# Lxn – Latexin, Cricetulus griseus

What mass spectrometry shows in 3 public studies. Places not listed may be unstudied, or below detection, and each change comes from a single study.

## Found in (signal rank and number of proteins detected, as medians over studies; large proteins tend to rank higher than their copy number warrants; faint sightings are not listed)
- CHO-K1 cells	rank 1600 of 4400 (3 studies, 1500 to 2100)
- CHO-K1GS cells	rank 2600 of 4700 (1 study)

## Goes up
- monoclonal antibody-producing CHO-K1 cells grown in serum-free suspension culture | temperature shift to 31 °C (24 h after shift) vs 37 °C control | 1.7-fold (n=3)